Title: Bacillus subtilis Phosphate acyltransferase (plsX)

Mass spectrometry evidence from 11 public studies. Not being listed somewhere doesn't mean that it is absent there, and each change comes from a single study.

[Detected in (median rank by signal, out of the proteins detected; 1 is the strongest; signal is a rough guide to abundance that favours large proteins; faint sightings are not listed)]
spores | rank 390 of 1500 (2 studies, 300 to 470)
cultured cells | rank 470 of 1700 (7 studies, 300 to 780)
pellicle biofilm | rank 640 of 2500 (1 study)
spores and germinating cells | rank 730 of 1500 (1 study)

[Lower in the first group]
3% ethanol (60 min) vs untreated — Bacillus subtilis PY79 wild-type cells — 1.7-fold (n=3)
3% ethanol (60 min) vs untreated, in stressosome deletion strain — Bacillus subtilis PY79 cells with clean deletion of rsbRA-rsbS and all other stressosome components — 1.7-fold (n=3)
3% ethanol (60 min) vs untreated, in rsbRA/rsbS stop-codon strain — Bacillus subtilis PY79 cells with stop codons in rsbRA and rsbS and deletion of other stressosome components — 1.8-fold (n=3)